# TNFRSF10A – Tumor necrosis factor receptor superfamily member 10A, Homo sapiens

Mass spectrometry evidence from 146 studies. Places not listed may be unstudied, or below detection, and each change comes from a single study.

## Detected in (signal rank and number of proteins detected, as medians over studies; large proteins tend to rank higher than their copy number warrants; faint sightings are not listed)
  MelJuSo cells	#1500 of 6700 (1 study)
  JHOC-5 cells	#1900 of 6900 (2 studies, 1400 to 2400)
  HCT-15 cells	#2000 of 5900 (2 studies, 1100 to 3000)
  DLD-1 cells	#2700 of 8900 (3 studies, 2600 to 5900)
  urothelial cells	#2500 of 7500 (1 study)
  urothelial cells (Homo sapiens with BK polyomavirus)	#2600 of 7500 (1 study)
  LM2 cells	#2600 of 7400 (1 study)
  A549-ACE2 cells (Homo sapiens with Severe acute respiratory syndrome-related coronavirus)	#2400 of 5700 (1 study)
  SU.86.86 cells	#2900 of 7900 (1 study)
  AMO-1 cells	#2500 of 5300 (1 study)
  H460 cells	#1900 of 3000 (1 study)
  mesenchymal stem cells	#2900 of 6800 (1 study)
  A549-ACE2 cells	#2900 of 5700 (1 study)
  JSQ-3 cells	#2200 of 3300 (1 study)
  NCI-H929 cells	#3600 of 8500 (1 study)
  MDA-MB-231 cells	#3300 of 7000 (9 studies, middle half 3100 to 3900)
  A549-ACE2 cells (Homo sapiens with Severe acute respiratory syndrome coronavirus 2)	#3000 of 5700 (1 study)
  DU145 cells	#3100 of 6200 (2 studies, 2400 to 3900)
  RC-K8 cells	#3600 of 7800 (1 study)
  PC-3 cells	#3900 of 9000 (1 study)
  HEK293 cells	#3500 of 7000 (6 studies, 2500 to 4500)
  Huh7 cells	#4300 of 9800 (3 studies, 1900 to 5700)
  LS1034 cells	#3900 of 7900 (1 study)
  RKO cells	#3800 of 7100 (4 studies, 3300 to 4900)
  N/TERT keratinocytes	#3100 of 4700 (1 study)
  HepG2 cells	#3700 of 6800 (2 studies, 3200 to 4200)
  A549 cells	#4000 of 7900 (7 studies, 1100 to 6400)
  MEG-01 cells	#3900 of 7400 (1 study)
  SUM159PT cells	#3900 of 7200 (1 study)
  LNCaP cells	#4300 of 8800 (1 study)
  HCT116 cells	#3800 of 6700 (16 studies, middle half 3200 to 4400)
  SNU-C5 cells (Homo sapiens with Escherichia coli)	#4600 of 9100 (1 study)
  GP2d cells	#3900 of 6700 (1 study)
  cancer cell lines	#3900 of 6600 (1 study)
  NCI-H2030 cells	#3900 of 6500 (2 studies, 2900 to 4800)
  SNU-C5 cells	#4400 of 8000 (1 study)
  MIA PaCa-2 cells	#4100 of 6800 (3 studies, 3500 to 4200)
  MFM223 and MDA-MB-231 cells	#4100 of 6900 (1 study)
  UM-UC-3 cells	#3600 of 5200 (1 study)
  HUVEC-CS cells	#3900 of 5900 (1 study)
  induced pluripotent stem cells	#4300 of 7200 (1 study)
  K562 cells	#4400 of 7500 (3 studies, 990 to 5100)
  pancreatic cancer cells	#4300 of 7000 (2 studies, 4000 to 4500)
  HAP1 cells	#4600 of 8000 (4 studies, 3800 to 5600)
  AsPC-1 cells	#4200 of 6700 (1 study)
  K029A cells	#4100 of 6300 (1 study)
  PANC-1 cells	#4600 of 7800 (3 studies, 3900 to 5800)
  THP-1 macrophages	#4600 of 7100 (1 study)
  THP-1 macrophages (Homo sapiens with Vaccinia virus)	#4700 of 7200 (1 study)
  N/TERT-1 keratinocytes	#4600 of 6900 (1 study)
  A549 cells (Homo sapiens with Simian adenovirus Y25 with Severe acute respiratory syndrome coronavirus 2)	#4400 of 6400 (1 study)
  KYSE-270 cells	#5100 of 8300 (1 study)
  HaCaT cells (Homo sapiens with Human alphaherpesvirus 1)	#4600 of 6600 (1 study)
  SW620 cells	#5100 of 7900 (1 study)
  KBM-7 cells	#5000 of 7500 (1 study)
  prostate cancer cells	#5300 of 8400 (2 studies, 4200 to 6300)
  SW1990 cells	#4800 of 7000 (1 study)
  OVCAR-3 cells	#5000 of 7300 (1 study)
  SW480 cells	#5200 of 7900 (5 studies, 3200 to 6100)
  A549 cells (Homo sapiens with Influenza A virus)	#5400 of 8600 (1 study)
  OCI-Ly1 cells	#5200 of 7900 (1 study)
  1321N1 cells	#6100 of 11000 (1 study)
  MCF7 cells	#5300 of 8000 (2 studies, 4700 to 5900)
  A375 cells	#5700 of 9000 (1 study)
  SW1463 cells	#6000 of 8600 (1 study)
  NCI-H660 cells	#6500 of 9500 (1 study)
  MDA-MB-468 cells	#7100 of 11000 (1 study)
  LS180 cells	#7400 of 11000 (1 study)

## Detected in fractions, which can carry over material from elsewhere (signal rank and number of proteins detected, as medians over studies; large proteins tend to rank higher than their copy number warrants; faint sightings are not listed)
  MM.1S cells, cell surface	#370 of 2900 (1 study)
  pancreatic cancer cell lines, cell surface	#490 of 3600 (1 study)
  myeloma cell lines, cell surface	#240 of 850 (1 study)
  OVCAR-8 cells, cell surface	#360 of 1300 (1 study)
  L363 cells, cell surface	#550 of 3000 (1 study)
  N/TERT keratinocytes, cell surface	#540 of 2800 (1 study)
  MIA PaCa-2 cells, cell surface	#380 of 1300 (1 study)
  A549 cells, early endosomes (Homo sapiens with Influenza A virus)	#900 of 7400 (1 study)
  ARH-77 cells, cell surface	#540 of 2500 (1 study)
  AMO-1 cells, cell surface	#650 of 2600 (3 studies, 430 to 780)
  A549 cells, late endosomes (Homo sapiens with Influenza A virus)	#1100 of 7200 (1 study)
  K562 cells, lysosomal insoluble fraction	#870 of 3600 (1 study)
  plasma cells, cell surface	#890 of 3500 (1 study)
  HCT116 cells, nucleus	#1200 of 4700 (1 study)

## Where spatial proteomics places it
  endoplasmic reticulum, including peroxisome (UniProt gives cell membrane and membrane raft)	HCC827 cells, NCI-H322 cells
  plasma membrane	A549 cells

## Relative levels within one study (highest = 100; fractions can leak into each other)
  kidney cancer cell lines 100, endometrium cancer cell lines 96, pancreas cancer cell lines 80, prostate cancer cell lines 77, down to autonomic ganglia cancer cell lines 15
  HCC1954 cells 100, HCC1937 cells 99, BT-549 cells 96, LCC2 cells 77, down to HCC70 cells 27
  HCC38 cells 100, SUM149PT cells 92, HCC1419 cells 54, HCC1143 cells 51, down to CAL-51 cells 26
  HCC1937 cells 100, MDA-MB-231 cells 89, HCC2157 cells 43, MDA-MB-468 cells 37, down to HCC1599 cells 22
  EBV B lymphoblastoid cells cell surface 100, REH cells cell surface 31, SEM cells cell surface 29, RS4;11 cells cell surface 11
  MN-60 cells 100, TANOUE cells 69, COG-LL-394h cells 64, 697 cells 53, down to MOLT-14 cells 2
  SU.86.86 cells 100, KYSE-270 cells 23
  JHOC-5 cells 100

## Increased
  ITM2B knockdown vs control [migrasomes purified from human 786-O renal carcinoma cells]: 1.5-fold (n=3)
  riboflavin-deficient vs 1 µM riboflavin medium, 96 h [human A375 melanoma cells]: 1.7-fold (n=5)
  riboflavin-deficient vs 1 µM riboflavin medium, 144 h [human A375 melanoma cells]: 1.7-fold (n=5)
  CR-1-31-B (10 nM, 36 h) vs DMSO [human A375 melanoma cells]: 1.8-fold (n=4)
  CR-1-31-B (10 nM, 36 h) vs DMSO [BRAF-inhibitor-resistant human A375R melanoma cells selected with PLX4032]: 1.9-fold (n=4)
  tubercidin vs DMSO, SARS-CoV infected [human A549-ACE2 cells]: 2-fold (n=4)
  tubercidin vs DMSO, SARS-CoV-2 infected [human A549-ACE2 cells]: 1.8-fold (n=4)
  alpha variant SARS-CoV-2 (7 days) vs not infected [human Calu-3 lung adenocarcinoma cells]: 1.5-fold (n=3)
  STM METTL3 inhibitor vs DMSO [cultured human cells]: 1.3-fold (n=4)
  chloroquine vs untreated [human Hap1 cells]: 2.2-fold (n=2)
  BRG1 knockout after 8 months vs early time point [human HCT116 colorectal cancer cells]: 1.5-fold (n=2)
  hypoxia (1% O2, 1 week) vs normoxia (21% O2) [human HEK293 wild-type cells]: 1.8-fold (n=3)
  10 µM DUBTAC A1 (48 h) vs DMSO [human Huh7 cells]: 2.1-fold (n=3)
  10 mM FAC vs untreated [human Huh7 hepatoma cells]: 1.7-fold (n=4)
  10 mM FAC with copper vs untreated [human Huh7 hepatoma cells]: 1.7-fold (n=4)
  passage 0 vs day 17 of differentiation [human induced pluripotent stem cells differentiated into keratinocytes in culture]: 1.8-fold (n=5)
  chronic BRAF-inhibitor resistant vs parental, both DMSO-treated [human K029A melanoma cells]: 9.4-fold (n=3)
  MYLIP knockdown vs non-targeting control [lysosomes isolated by Lyso-IP from human K562 CRISPRi cells (total lysosomal extract)]: 1.8-fold (n=3)
  ATP6V1E1 knockdown vs non-targeting control [lysosomes isolated by Lyso-IP from human K562 CRISPRi cells (total lysosomal extract)]: 2.2-fold (n=3)
  STARD7 shRNA knockdown vs control shRNA [human MCF7 breast cancer cells]: 1.9-fold (n=3)
  tamoxifen-resistant (TAMR) vs parental, both serum-starved and unstimulated [human MCF7 breast cancer cells]: 2.1-fold (n=3)
  hydroxychloroquine vs water control [human MIA PaCa-2 pancreatic cancer cells]: quantified only in HCQ (n=3)
  wheldone (1 µM, 24 h) vs DMSO [human OVCAR3 ovarian cancer cells]: 1.6-fold (n=3)
  PRLX-93936 (500 nM, 10 h) vs DMSO [human PANC-1 pancreatic cancer cells]: 1.6-fold (n=3)
  10 µM TBBPA vs DMSO (8 days) [in vitro differentiated human SGBS adipocytes]: 3-fold (n=4)
  10 µM TCBPA vs DMSO (8 days) [in vitro differentiated human SGBS adipocytes]: 2-fold (n=4)
  chloroquine vs untreated [small extracellular vesicles from human triple-negative breast cancer cells]: 1.5-fold (n=3)
  100 mM ethanol for 48 h vs untreated [human VL-17A cells (HepG2 derivative overexpressing alcohol dehydrogenase and CYP2E1)]: 2.3-fold (n=5)

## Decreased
  gefitinib (24 h) vs untreated, both with control siRNA [human A431 epidermoid carcinoma cells]: 1.3-fold (n=3)
  gefitinib (48 h) vs untreated, both with control siRNA [human A431 epidermoid carcinoma cells]: 1.6-fold (n=3)
  DZNep vs vehicle, mock-infected [primary normal human bronchial epithelial cells (NHBE) grown in culture]: 2.1-fold (n=6)
  embryoid bodies vs iPSCs [embryoid bodies differentiated from human hi12 iPSCs vs human hi12 induced pluripotent stem cells]: 1.6-fold (n=3)
  embryoid body differentiation vs undifferentiated stem cells [embryoid bodies differentiated from human H9 embryonic stem cells vs human H9 embryonic stem cells]: 1.8-fold (n=3)
  embryoid body differentiation vs undifferentiated stem cells [embryoid bodies differentiated from human HS980 embryonic stem cells vs human HS980 embryonic stem cells]: 1.3-fold (n=3)
  TGFB1 (10 ng/mL, 48 h) vs untreated [human HCCLM3 hepatocellular carcinoma cells]: quantified only in untreated (n=3)
  indisulam (24 h) vs DMSO [human HCT116 cells]: 1.7-fold (n=6)
  COX6B1 knockout vs wild type [human HEK293 cells]: 1.8-fold (n=3)
  ATP5F1B knockout vs wild type [human HEK293 cells]: 2.3-fold (n=3)
  14 days on 2D polystyrene vs day 0 [CD34-positive hematopoietic stem cells from mobilized peripheral blood of healthy donors, expanded in vitro]: 2.2-fold (n=4)
  replicative senescent vs proliferative [NP-40-soluble fraction of human IMR90 lung fibroblasts]: quantified only in Proliferative (n=4)
  replicative senescent vs proliferative, both ATP-supplemented [NP-40-soluble fraction of human IMR90 lung fibroblasts]: 3.4-fold (n=4)
  day 3 of neuronal differentiation vs undifferentiated iPSCs [human KOLF2.1J iPSCs differentiated into neurons in culture]: quantified only in day 0 (n=5)
  squamous cell carcinoma vs adenocarcinoma [early-stage non-small cell lung cancer tumours]: 1.4-fold (n=32)
  large cell neuroendocrine carcinoma vs adenocarcinoma [early-stage non-small cell lung cancer tumours]: 1.4-fold (n=10)
  long-term estrogen deprivation vs parental regular medium [human MCF7 breast cancer cells]: 1.8-fold (n=3)

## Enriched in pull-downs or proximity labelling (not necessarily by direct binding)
  wild-type KRAS PhastID pull-down vs no-bait control [PhastID proximity-labeling streptavidin pull-downs from human A549 cells]: quantified only in KRAS WT bait (n=3)
  KRAS G12C PhastID pull-down vs no-bait control [PhastID proximity-labeling streptavidin pull-downs from human A549 cells]: quantified only in KRAS G12C bait (n=3)
  KRAS G12D PhastID pull-down vs no-bait control [PhastID proximity-labeling streptavidin pull-downs from human A549 cells]: quantified only in KRAS G12D bait (n=3)
  KRAS G12V PhastID pull-down vs no-bait control [PhastID proximity-labeling streptavidin pull-downs from human A549 cells]: quantified only in KRAS G12V bait (n=3)
  anti-PD-L1 proximity biotinylation pull-down vs IgG1 isotype control [streptavidin pull-downs of surface proximity-biotinylated proteins from human BLM melanoma cells]: 3.1-fold (n=3)

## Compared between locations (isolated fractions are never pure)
  HCT116 vs HCT15 cells, both with BSA vehicle [Homo sapiens]: 1.9-fold lower (n=6)
  HLE cells vs PH5CH hepatocytes [Homo sapiens]: 2.2-fold higher (n=3)
  MoVes vs small EVs [extracellular vesicles from human MDA-MB-231 breast cancer cells]: 1.8-fold lower (n=3)
  RKO cells vs iPSCs [Homo sapiens]: 5.4-fold higher (n=3)
  RS4;11 B-ALL cells vs EBV B lymphoblastoid cells [Homo sapiens cell surface]: 9.1-fold lower (n=3)
  extracellular vesicles vs whole cell lysate [Homo sapiens trophectoderm stem cells]: quantified only in EVs (n=6)